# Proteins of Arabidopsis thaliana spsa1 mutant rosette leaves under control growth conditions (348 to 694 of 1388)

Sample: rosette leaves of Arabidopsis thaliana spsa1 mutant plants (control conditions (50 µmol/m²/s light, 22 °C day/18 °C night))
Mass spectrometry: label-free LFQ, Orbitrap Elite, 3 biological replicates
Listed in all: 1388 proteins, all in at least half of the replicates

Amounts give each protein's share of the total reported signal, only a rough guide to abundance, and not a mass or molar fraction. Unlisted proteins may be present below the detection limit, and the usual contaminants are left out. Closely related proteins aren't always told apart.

gene	description	share (%)	detected_in
CPEFG	Elongation factor G, chloroplastic	0.029	3/3
SPDSYN2	Spermidine synthase 2	0.029	3/3
ALEU	Thiol protease aleurain	0.029	3/3
PLAT1	PLAT domain-containing protein 1	0.029	3/3
ACO4	1-aminocyclopropane-1-carboxylate oxidase 4	0.029	3/3
CYP28	Peptidyl-prolyl cis-trans isomerase CYP28, chloroplastic	0.028	3/3
ndhS	NAD(P)H-quinone oxidoreductase subunit S, chloroplastic	0.028	3/3
PATL2	Patellin-2	0.028	3/3
MTHFR1	Methylenetetrahydrofolate reductase (NADH) 1	0.028	3/3
APA1	Aspartic proteinase A1	0.028	3/3
PDIL1-2	Protein disulfide isomerase-like 1-2	0.028	3/3
TIL	Temperature-induced lipocalin-1	0.028	3/3
AT3G23700.1	Nucleic acid-binding proteins superfamily	0.027	3/3
AIG2B	Protein AIG2 B	0.027	3/3
PAB2	Polyadenylate-binding protein 2	0.027	3/3
SGT1B	Protein SGT1 homolog B	0.027	3/3
AT3G53990.1	Adenine nucleotide alpha hydrolases-like superfamily protein	0.027	3/3
PAE11	Pectin acetylesterase 11	0.027	3/3
RPS16-1	Small ribosomal subunit protein bS16cy	0.027	3/3
At2g25970	KH domain-containing protein	0.027	3/3
At4g24830	Argininosuccinate synthase, chloroplastic	0.027	3/3
APXS	L-ascorbate peroxidase S, chloroplastic/mitochondrial	0.027	3/3
GPX6	Probable phospholipid hydroperoxide glutathione peroxidase 6, mitochondrial	0.027	3/3
TIF3I1	Eukaryotic translation initiation factor 3 subunit I	0.027	3/3
GRF5	14-3-3-like protein GF14 upsilon	0.027	3/3
GAD2	Glutamate decarboxylase 2	0.027	3/3
At5g28840	GDP-mannose 3,5-epimerase	0.027	3/3
At3g13930	Dihydrolipoyllysine-residue acetyltransferase component 2 of pyruvate dehydrogenase complex, mitochondrial	0.027	3/3
ACO2	Aconitate hydratase 2, mitochondrial	0.027	3/3
CYP26-2	Peptidyl-prolyl cis-trans isomerase CYP26-2, chloroplastic	0.026	3/3
PAP4	Probable plastid-lipid-associated protein 4, chloroplastic	0.026	3/3
CPN60B2	Chaperonin 60 subunit beta 2, chloroplastic	0.026	3/3
CLPP5	ATP-dependent Clp protease proteolytic subunit 5, chloroplastic	0.026	3/3
STR4	Rhodanese-like domain-containing protein 4, chloroplastic	0.026	3/3
PAD1	Proteasome subunit alpha type-7-A	0.026	3/3
FDC1	Ferredoxin C 1, chloroplastic	0.026	3/3
At3g02770	Putative 4-hydroxy-4-methyl-2-oxoglutarate aldolase 1	0.026	3/3
SBT1.4	Subtilisin-like protease SBT1.4	0.026	3/3
ALDH2B4	Aldehyde dehydrogenase family 2 member B4, mitochondrial	0.025	3/3
MPPalpha1/MPPalpha2	Probable mitochondrial-processing peptidase subunit alpha-1, mitochondrial	0.025	3/3
RPL14B	Large ribosomal subunit protein eL14y	0.025	3/3
LHCB5	Chlorophyll a-b binding protein CP26, chloroplastic	0.025	3/3
NRP1	Nodulin-related protein 1	0.025	3/3
PDX13	Pyridoxal 5'-phosphate synthase subunit PDX1.3	0.025	3/3
ASP5	Aspartate aminotransferase, chloroplastic	0.025	3/3
AT2G21620	Adenine nucleotide alpha hydrolases-like superfamily protein	0.025	3/3
PAE7	Pectin acetylesterase 7	0.025	3/3
At3g11710	Lysine--tRNA ligase, cytoplasmic	0.025	3/3
BAM3	Beta-amylase 3, chloroplastic	0.024	3/3
AT5G66530	Galactose mutarotase-like superfamily protein	0.024	3/3
RPL11B/RPL11A	Large ribosomal subunit protein uL5y/uL5x/uL5w	0.024	3/3
At3g63540	Thylakoid lumenal 19 kDa protein, chloroplastic	0.024	3/3
CYP18-3	Peptidyl-prolyl cis-trans isomerase CYP18-3	0.024	3/3
At1g57720	Probable elongation factor 1-gamma 2	0.024	3/3
PBA1	Proteasome subunit beta type-6	0.024	3/3
COX6B-1	Cytochrome c oxidase subunit 6b-1	0.024	3/3
CLPR3	ATP-dependent Clp protease proteolytic subunit-related protein 3, chloroplastic	0.024	3/3
At5g11420/DGR2	BIIDXI-like protein At5g11420	0.024	2/3
SAM1	S-adenosylmethionine synthase 1	0.024	3/3
PAP3	Probable plastid-lipid-associated protein 3, chloroplastic	0.024	3/3
CSD1	Superoxide dismutase [Cu-Zn] 1	0.024	3/3
AED3	Aspartyl protease AED3	0.023	3/3
EMB1144	Chorismate synthase, chloroplastic	0.023	2/3
PBF1	Proteasome subunit beta type-1	0.023	3/3
MLP423	MLP-like protein 423	0.023	3/3
PURA	Adenylosuccinate synthetase, chloroplastic	0.023	3/3
PSAH1/PSAH2	Photosystem I reaction center subunit VI-1, chloroplastic	0.023	3/3
CLPT2	ATP-dependent Clp protease ATP-binding subunit CLPT2, chloroplastic	0.023	3/3
At3g20820	Leucine-rich repeat (LRR) family protein	0.023	3/3
ACR11	ACT domain-containing protein ACR11	0.023	3/3
At4g24930	Thylakoid lumenal 17.9 kDa protein, chloroplastic	0.023	3/3
ISPG	4-hydroxy-3-methylbut-2-en-1-yl diphosphate synthase (ferredoxin), chloroplastic	0.023	3/3
GSTF10	Glutathione S-transferase F10	0.023	3/3
RPL29	Large ribosomal subunit protein uL29c	0.023	3/3
PAP8	Probable plastid-lipid-associated protein 8, chloroplastic	0.023	3/3
CAD9	Probable cinnamyl alcohol dehydrogenase 9	0.023	3/3
GSH1	Glutamate--cysteine ligase, chloroplastic	0.023	3/3
At1g21440	Phosphoenolpyruvate carboxylase family protein	0.023	3/3
PPD1	PsbP domain-containing protein 1, chloroplastic	0.022	3/3
FKBP62	Peptidyl-prolyl cis-trans isomerase FKBP62	0.022	3/3
PGM1	2,3-bisphosphoglycerate-independent phosphoglycerate mutase 1	0.022	3/3
BTR1	Protein BTR1	0.022	3/3
CARA	Carbamoyl phosphate synthase small chain, chloroplastic	0.022	3/3
GRF3	14-3-3-like protein GF14 psi	0.022	3/3
GER3	Germin-like protein subfamily 3 member 3	0.022	2/3
CLPR1	ATP-dependent Clp protease proteolytic subunit-related protein 1, chloroplastic	0.022	3/3
UEV1D	Ubiquitin-conjugating enzyme E2 variant 1D	0.022	3/3
PAE1/PAE2	Proteasome subunit alpha type-5-A	0.022	3/3
At5g45170	Haloacid dehalogenase-like hydrolase (HAD) superfamily protein	0.022	3/3
PGDH1	D-3-phosphoglycerate dehydrogenase 1, chloroplastic	0.022	3/3
CPN10-2	10 kDa chaperonin 2, chloroplastic	0.022	3/3
DSP4	Phosphoglucan phosphatase DSP4, chloroplastic	0.021	3/3
RPS27A/RPS27B	Small ribosomal subunit protein eS27z	0.021	3/3
RPS17	Small ribosomal subunit protein uS17c	0.021	3/3
RPL15	Large ribosomal subunit protein uL15c	0.021	3/3
At2g32240	FUNCTIONS IN: molecular_function unknown	0.021	3/3
LTD	Protein LHCP TRANSLOCATION DEFECT	0.021	3/3
AT3G52500.1	Eukaryotic aspartyl protease family protein	0.021	3/3
At5g52840	Probable NADH dehydrogenase [ubiquinone] 1 alpha subcomplex subunit 5, mitochondrial	0.021	3/3
RPS4B/RPS4A/RPS4D	Small ribosomal subunit protein eS4y	0.021	3/3
HINT1	Adenylylsulfatase HINT1	0.021	3/3
CAP1	Cyclase-associated protein 1	0.021	3/3
GLYR2	Glyoxylate/succinic semialdehyde reductase 2, chloroplastic	0.021	3/3
PAA2	Proteasome subunit alpha type-6-B	0.021	3/3
FKBP16-3	Peptidyl-prolyl cis-trans isomerase FKBP16-3, chloroplastic	0.021	3/3
ALAAT1	Alanine aminotransferase 1, mitochondrial	0.021	3/3
RANBP1A	Ran-binding protein 1 homolog a	0.021	3/3
PAP13	Probable plastid-lipid-associated protein 13, chloroplastic	0.021	3/3
At2g27680	NAD(P)-linked oxidoreductase superfamily protein	0.021	3/3
At3g62530	ARM repeat superfamily protein	0.02	3/3
NTRC	NADPH-dependent thioredoxin reductase 3	0.02	3/3
At4g39970	Haloacid dehalogenase-like hydrolase domain-containing protein At4g39970	0.02	3/3
RPS7C	Small ribosomal subunit protein eS7x	0.02	3/3
SFGH	S-formylglutathione hydrolase	0.02	3/3
SHM3	Serine hydroxymethyltransferase 3, chloroplastic	0.02	3/3
ASP1	Aspartate aminotransferase, mitochondrial	0.02	3/3
AT5G64130	cAMP-regulated phosphoprotein 19-related protein	0.02	3/3
At1g42960	expressed protein localized to the inner membrane of the chloroplast.	0.02	3/3
AAE3	Oxalate--CoA ligase	0.02	3/3
At3g08740	elongation factor P (EF-P) family protein	0.02	3/3
LAP2/LAP3	Leucine aminopeptidase 2, chloroplastic	0.02	3/3
DHAD	Dihydroxy-acid dehydratase, chloroplastic	0.02	3/3
At4g32260	ATPase, F0 complex, subunit B/B, bacterial/chloroplast	0.02	3/3
At1g66430	Probable fructokinase-6, chloroplastic	0.02	3/3
XYL1	Alpha-xylosidase 1	0.019	3/3
BG2	Glucan endo-1,3-beta-glucosidase, acidic isoform	0.019	3/3
ATX1	Copper transport protein ATX1	0.019	3/3
AT5G16660.2	unknown protein	0.019	3/3
GSTU19	Glutathione S-transferase U19	0.019	3/3
HOP2	Hsp70-Hsp90 organizing protein 2	0.019	3/3
MDAR2	Monodehydroascorbate reductase 2	0.019	3/3
GDPDL1	Glycerophosphodiester phosphodiesterase GDPDL1	0.019	3/3
RPL7C	Large ribosomal subunit protein uL30x	0.019	3/3
EIF2B	Eukaryotic translation initiation factor 2 subunit beta	0.019	3/3
HCF173	Protein HIGH CHLOROPHYLL FLUORESCENCE PHENOTYPE 173, chloroplastic	0.019	3/3
RPSaA	Small ribosomal subunit protein uS2z	0.019	3/3
FKBP15-2	Peptidyl-prolyl cis-trans isomerase FKBP15-2	0.018	3/3
RCCR	Red chlorophyll catabolite reductase, chloroplastic	0.018	3/3
HSBP	Heat shock factor-binding protein	0.018	3/3
RGGA	RGG repeats nuclear RNA binding protein A	0.018	3/3
At4g10300	RmlC-like cupins superfamily protein	0.018	3/3
AT1G01800	NAD(P)-binding Rossmann-fold superfamily protein	0.018	3/3
FKBP13	Peptidyl-prolyl cis-trans isomerase FKBP13, chloroplastic	0.018	3/3
AT5G42070.1	unknown protein	0.018	3/3
STR1	Thiosulfate/3-mercaptopyruvate sulfurtransferase 1, mitochondrial	0.018	3/3
JAL35	Jacalin-related lectin 35	0.018	3/3
FBA3	Fructose-bisphosphate aldolase 3, chloroplastic	0.018	3/3
ATPC	ATP synthase subunit gamma, mitochondrial	0.017	3/3
At1g14810	semialdehyde dehydrogenase family protein	0.017	3/3
SBP2	Selenium-binding protein 2	0.017	3/3
ACO1	Aconitate hydratase 1	0.017	3/3
PGM2	Probable 2,3-bisphosphoglycerate-independent phosphoglycerate mutase 2	0.017	3/3
NRS/ER	Bifunctional dTDP-4-dehydrorhamnose 3,5-epimerase/dTDP-4-dehydrorhamnose reductase	0.017	3/3
PSAT1	Phosphoserine aminotransferase 1, chloroplastic	0.017	3/3
At4g28440	Uncharacterized protein At4g28440	0.017	2/3
At1g62780	unknown protein	0.017	3/3
DDI1	Protein DNA-DAMAGE INDUCIBLE 1	0.017	3/3
DAPF	Diaminopimelate epimerase, chloroplastic	0.017	3/3
ALDH2C4	Aldehyde dehydrogenase family 2 member C4	0.017	3/3
SDH5	Succinate dehydrogenase subunit 5, mitochondrial	0.017	3/3
PPD6	PsbP domain-containing protein 6, chloroplastic	0.017	3/3
GRF6/GRF8	14-3-3-like protein G-BOX factor 14 lambda	0.017	3/3
PLDALPHA1	Phospholipase D alpha 1	0.017	3/3
FFC	Signal recognition particle subunit SRP54, chloroplastic	0.016	3/3
FTSH5	ATP-dependent zinc metalloprotease FTSH 5, chloroplastic	0.016	3/3
RANBP1B	Ran-binding protein 1 homolog b	0.016	3/3
RPL4	Large ribosomal subunit protein uL4c	0.016	3/3
WIN1	Acetylornithine aminotransferase, chloroplastic/mitochondrial	0.016	3/3
RPS8A	Small ribosomal subunit protein eS8z	0.016	3/3
SBT1.7	Subtilisin-like protease SBT1.7	0.016	3/3
CCT2	T-complex protein 1 subunit beta	0.016	3/3
GRXC4	Glutaredoxin-C4	0.016	3/3
RPS10	Small ribosomal subunit protein uS10c	0.016	3/3
At5g13450	ATP synthase subunit O, mitochondrial	0.016	3/3
At1g77060	Carboxyvinyl-carboxyphosphonate phosphorylmutase, chloroplastic	0.016	3/3
AT4G09040	RNA-binding (RRM/RBD/RNP motifs) family protein	0.016	3/3
RPT1A	26S proteasome regulatory subunit 7 homolog A	0.016	3/3
TUBB9	Tubulin beta-9 chain	0.016	3/3
CYS4	Cysteine proteinase inhibitor 4	0.016	3/3
SKP1A	SKP1-like protein 1A	0.016	3/3
ML3	MD-2-related lipid-recognition protein 3	0.016	3/3
LQY1	Protein disulfide-isomerase LQY1, chloroplastic	0.016	3/3
UGD3	UDP-glucose 6-dehydrogenase 3	0.016	3/3
At3g55410	2-oxoglutarate dehydrogenase, E1 component	0.016	3/3
At3g54400	Eukaryotic aspartyl protease family protein	0.016	3/3
At1g17220	Translation initiation factor IF-2, chloroplastic	0.016	3/3
MOD1	Enoyl-[acyl-carrier-protein] reductase [NADH], chloroplastic	0.016	3/3
ADF2	Actin-depolymerizing factor 2	0.015	3/3
CCOAOMT1	Caffeoyl-CoA O-methyltransferase 1	0.015	3/3
JAL5	Jacalin-related lectin 5	0.015	3/3
WPP2	WPP domain-containing protein 2	0.015	3/3
RPS12A	Small ribosomal subunit protein eS12z	0.015	3/3
GDI2	Guanosine nucleotide diphosphate dissociation inhibitor 2	0.015	3/3
PPD3	PsbP domain-containing protein 3, chloroplastic	0.015	3/3
FAP1	Fatty-acid-binding protein 1	0.015	3/3
CCaP1	Cytosolic calcium-binding protein 1	0.015	3/3
At5g42765	INVOLVED IN: biological_process unknown	0.015	3/3
GRF2	14-3-3-like protein GF14 omega	0.015	3/3
RPL3A	Large ribosomal subunit protein uL3c	0.015	3/3
APS2	ATP sulfurylase 2	0.015	3/3
LHCB1.3	Chlorophyll a-b binding protein 1, chloroplastic	0.015	3/3
TIM10	Mitochondrial import inner membrane translocase subunit TIM10	0.015	3/3
EIF(ISO)4G1	Eukaryotic translation initiation factor isoform 4G-1	0.015	3/3
LLP	Lectin-like protein	0.015	3/3
AT3G19010	2-oxoglutarate (2OG) and Fe(II)-dependent oxygenase superfamily protein	0.015	3/3
RPS3AA	Small ribosomal subunit protein eS1z	0.015	3/3
CHL	Chloroplastic lipocalin	0.015	3/3
RANBP1C	Ran-binding protein 1 homolog c	0.014	3/3
DXR	1-deoxy-D-xylulose 5-phosphate reductoisomerase, chloroplastic	0.014	3/3
OOP	Organellar oligopeptidase A, chloroplastic/mitochondrial	0.014	3/3
DCP5	Protein decapping 5	0.014	3/3
PGMP	Phosphoglucomutase, chloroplastic	0.014	3/3
At1g60710	Probable aldo-keto reductase 4	0.014	3/3
FTRA1	Ferredoxin-thioredoxin reductase subunit A1, chloroplastic	0.014	3/3
CXE12	Probable carboxylesterase 12	0.014	3/3
ATTI6	Defensin-like protein 197	0.014	3/3
At1g73110	P-loop containing nucleoside triphosphate hydrolases superfamily protein	0.014	3/3
VHA-G2	V-type proton ATPase subunit G2	0.014	3/3
ATS1	Glycerol-3-phosphate acyltransferase, chloroplastic	0.014	3/3
GRF9	14-3-3-like protein GF14 mu	0.014	3/3
ARD3	Acireductone dioxygenase 3	0.014	3/3
AGT1	Serine--glyoxylate aminotransferase	0.014	3/3
GAMMACA2	Gamma carbonic anhydrase 2, mitochondrial	0.014	3/3
AT1G67350	unknown protein	0.014	3/3
AAC1	ADP,ATP carrier protein 1, mitochondrial	0.014	3/3
NEET	CDGSH iron-sulfur domain-containing protein NEET	0.014	3/3
GSA1	Glutamate-1-semialdehyde 2,1-aminomutase 1, chloroplastic	0.014	3/3
CCT7	T-complex protein 1 subunit eta	0.014	3/3
CPN60	Chaperonin CPN60, mitochondrial	0.014	3/3
FTSZ1	Cell division protein FtsZ homolog 1, chloroplastic	0.014	3/3
CRRSP38	Cysteine-rich repeat secretory protein 38	0.014	3/3
OTC	Ornithine transcarbamylase, chloroplastic	0.014	3/3
CRT3	Calreticulin-3	0.014	3/3
PNSB1	Photosynthetic NDH subunit of subcomplex B 1, chloroplastic	0.014	3/3
At5g63680	Pyruvate kinase family protein	0.014	3/3
RP1	Pyruvate, phosphate dikinase regulatory protein 1, chloroplastic	0.013	3/3
CIB22	NADH dehydrogenase [ubiquinone] 1 beta subcomplex subunit 9	0.013	3/3
GRF10	14-3-3-like protein GF14 epsilon	0.013	3/3
ACT7	Actin-7	0.013	3/3
At1g54690/At1g08880	Probable histone H2AXb	0.013	3/3
CML27	Probable calcium-binding protein CML27	0.013	3/3
EBP1	ERBB-3 BINDING PROTEIN 1	0.013	3/3
AT3G11930	Adenine nucleotide alpha hydrolases-like superfamily protein	0.013	3/3
AKR2A	Ankyrin repeat domain-containing protein 2A	0.013	3/3
AMY3	Alpha-amylase 3, chloroplastic	0.013	3/3
RPS18A	Small ribosomal subunit protein uS13z/uS13y/uS13x	0.013	3/3
TUBB7	Tubulin beta-7 chain	0.013	3/3
UP3	Stress-response A/B barrel domain-containing protein UP3	0.013	2/3
At1g71500	Rieske (2Fe-2S) domain-containing protein	0.013	3/3
BFRUCT4	Acid beta-fructofuranosidase 4, vacuolar	0.013	3/3
AT4G18810	NAD(P)-binding Rossmann-fold superfamily protein	0.013	3/3
CLPB3	Chaperone protein ClpB3, chloroplastic	0.013	3/3
SBT3.13	Subtilisin-like protease SBT3.13	0.013	3/3
CARB	Carbamoyl phosphate synthase arginine-specific large chain, chloroplastic	0.013	3/3
PMDH1	Malate dehydrogenase 1, peroxisomal	0.013	3/3
GLDP2	Glycine dehydrogenase (decarboxylating) 2, mitochondrial	0.013	3/3
FKBP19	Peptidyl-prolyl cis-trans isomerase FKBP19, chloroplastic	0.013	3/3
EMB86	Alanine--tRNA ligase, chloroplastic/mitochondrial	0.012	3/3
HISN4	Imidazole glycerol phosphate synthase hisHF, chloroplastic	0.012	3/3
IDH1/IDH3	Isocitrate dehydrogenase [NAD] regulatory subunit 1, mitochondrial	0.012	3/3
PPD4	PsbP domain-containing protein 4, chloroplastic	0.012	3/3
BGLU18	Beta-D-glucopyranosyl abscisate beta-glucosidase	0.012	3/3
UGP1	UTP--glucose-1-phosphate uridylyltransferase 1	0.012	3/3
AIP1-2	Actin-interacting protein 1-2	0.012	3/3
At3g58610	Ketol-acid reductoisomerase, chloroplastic	0.012	3/3
TIC62	Protein TIC 62, chloroplastic	0.012	3/3
DPE2	4-alpha-glucanotransferase DPE2	0.012	3/3
GAMMACA3	Gamma carbonic anhydrase 3, mitochondrial	0.012	3/3
GWD3	Phosphoglucan, water dikinase, chloroplastic	0.012	3/3
CTPA2	Carboxyl-terminal-processing peptidase 2, chloroplastic	0.012	3/3
GSTL3	Glutathione S-transferase L3	0.012	3/3
PHOS32	Universal stress protein PHOS32	0.012	3/3
OASC	Cysteine synthase, mitochondrial	0.012	3/3
POP2	Gamma-aminobutyrate transaminase POP2, mitochondrial	0.012	3/3
RH3	DEAD-box ATP-dependent RNA helicase 3, chloroplastic	0.012	3/3
At3g13860	Chaperonin CPN60-like 2, mitochondrial	0.012	3/3
DRT102	DNA damage-repair/toleration protein DRT102	0.012	3/3
PNP1	Polyribonucleotide nucleotidyltransferase 1, chloroplastic	0.012	3/3
RPS2B/RPS2A/RPS2D	Small ribosomal subunit protein uS5y/uS5u/uS5v	0.012	3/3
MBF1A/MBF1B	Multiprotein-bridging factor 1a	0.012	3/3
METK3	S-adenosylmethionine synthase 3	0.012	3/3
AT1G56050.1	GTP-binding protein-related	0.012	3/3
BPA1	Binding partner of ACD11 1	0.012	3/3
AT2G35040	AICARFT/IMPCHase bienzyme family protein	0.012	3/3
AT2G30200.1	catalytics	0.012	3/3
ECT2	YTH domain-containing protein ECT2	0.012	3/3
IAR4	Pyruvate dehydrogenase E1 component subunit alpha-2, mitochondrial	0.012	3/3
HOP1	Hsp70-Hsp90 organizing protein 1	0.012	3/3
ERD10	Dehydrin ERD10	0.012	3/3
MFP1	MAR-binding filament-like protein 1	0.012	3/3
GSTU20	Glutathione S-transferase U20	0.012	3/3
ACLB-2	ATP-citrate synthase beta chain protein 2	0.012	3/3
At3g58140	Phenylalanine--tRNA ligase, chloroplastic/mitochondrial	0.012	3/3
GSTF6/GSTF7	Glutathione S-transferase F6	0.012	2/3
HEME2	Uroporphyrinogen decarboxylase 2, chloroplastic	0.011	3/3
At1g70730	Probable phosphoglucomutase, cytoplasmic 2	0.011	3/3
AT1G15140.1	FAD/NAD(P)-binding oxidoreductase	0.011	3/3
GATB	Glutamyl-tRNA(Gln) amidotransferase subunit B, chloroplastic/mitochondrial	0.011	3/3
PGD2	6-phosphogluconate dehydrogenase, decarboxylating 2	0.011	3/3
At2g03420	unknown protein	0.011	2/3
SIR	Assimilatory sulfite reductase (ferredoxin), chloroplastic	0.011	3/3
PGD3	6-phosphogluconate dehydrogenase, decarboxylating 3, chloroplastic	0.011	3/3
At5g16400	Thioredoxin F2, chloroplastic	0.011	3/3
IPMS2	2-isopropylmalate synthase 2, chloroplastic	0.011	3/3
PHS1	Alpha-glucan phosphorylase 1	0.011	3/3
CP33	RNA-binding protein CP33, chloroplastic	0.011	2/3
At2g30170	Probable protein phosphatase 2C 26	0.011	3/3
PAF1/PAF2	Proteasome subunit alpha type-1-A	0.011	3/3
GLX1	Lactoylglutathione lyase GLX1	0.011	3/3
RPS7B	Small ribosomal subunit protein eS7y	0.011	3/3
TSN2	Ribonuclease TUDOR 2	0.011	3/3
ORP3C	Oxysterol-binding protein-related protein 3C	0.011	3/3
AMC4	Metacaspase-4	0.011	3/3
GLX2-2	Hydroxyacylglutathione hydrolase cytoplasmic	0.011	3/3
At2g42690	Phospholipase A1-IIdelta	0.011	3/3
RPT6A/RPT6B	26S proteasome regulatory subunit 8 homolog A	0.011	2/3
At1g75280	Isoflavone reductase homolog P3	0.011	3/3
GRXS14	Monothiol glutaredoxin-S14, chloroplastic	0.011	2/3
GRF7	14-3-3-like protein GF14 nu	0.011	3/3
AT5G48220	Aldolase-type TIM barrel family protein	0.011	3/3
TIM9	Mitochondrial import inner membrane translocase subunit TIM9	0.011	3/3
CCT5	T-complex protein 1 subunit epsilon	0.011	3/3
FTSZ2-1	Cell division protein FtsZ homolog 2-1, chloroplastic	0.011	3/3
VLN3	Villin-3	0.011	3/3
DRP2B	Dynamin-2B	0.011	3/3
KAT5	3-ketoacyl-CoA thiolase 5, peroxisomal	0.011	3/3
At3g04600	Tryptophan--tRNA ligase, cytoplasmic	0.011	3/3
STR16	Thiosulfate sulfurtransferase 16, chloroplastic	0.011	2/3
P5CSA	Delta-1-pyrroline-5-carboxylate synthase A	0.011	3/3
DAP	LL-diaminopimelate aminotransferase, chloroplastic	0.011	3/3
ISPH	4-hydroxy-3-methylbut-2-enyl diphosphate reductase, chloroplastic	0.011	3/3
SAL1	3'(2'),5'-bisphosphate nucleotidase 1	0.011	3/3
GRF4	14-3-3-like protein GF14 phi	0.011	3/3
PAP2	Probable plastid-lipid-associated protein 2, chloroplastic	0.011	3/3
At3g49470	Nascent polypeptide-associated complex subunit alpha-like protein 2	0.011	3/3
CP31B	RNA-binding protein CP31B, chloroplastic	0.011	3/3
At1g27090	glycine-rich protein	0.011	3/3
DJ1A	Protein DJ-1 homolog A	0.01	3/3
PRXIIB	Peroxiredoxin-2B	0.01	3/3
At4g28400	Probable protein phosphatase 2C 58	0.01	3/3
CML12	Calmodulin-like protein 12	0.01	3/3
At5g64460	Phosphoglycerate mutase-like protein 1	0.01	3/3
EMB2360	Glutathione reductase, chloroplastic	0.01	3/3
ABCI8	Iron-sulfur cluster assembly SufBD family protein ABCI8, chloroplastic	0.01	3/3
AT3G52990	Pyruvate kinase family protein	0.01	3/3
DEGP5	Protease Do-like 5, chloroplastic	0.01	3/3
ISPD	2-C-methyl-D-erythritol 4-phosphate cytidylyltransferase, chloroplastic	0.01	3/3